## Conserved protein (CPSA-related protein) (Rv3267), Mycobacterium tuberculosis

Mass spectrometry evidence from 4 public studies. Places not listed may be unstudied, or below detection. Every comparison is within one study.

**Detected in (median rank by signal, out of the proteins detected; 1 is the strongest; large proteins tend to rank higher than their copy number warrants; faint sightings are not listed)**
- cultured cells — no. 1100 of 2100 (2 studies, 770 to 1400)

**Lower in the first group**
- Mycobacterium tuberculosis H37Rv cultured in Middlebrook 7H9 broth; DETA/NO (20 h) vs untreated: 7.7× (n=3)
- Mycobacterium tuberculosis H37Rv cultures in Sauton's medium; zinc-limited vs zinc-replete medium: 10× (n=3)
- culture filtrate of Mycobacterium tuberculosis clinical isolate S169 cultures; acid stress pH 4.5 vs pH 6.5: 1.8× (n=3)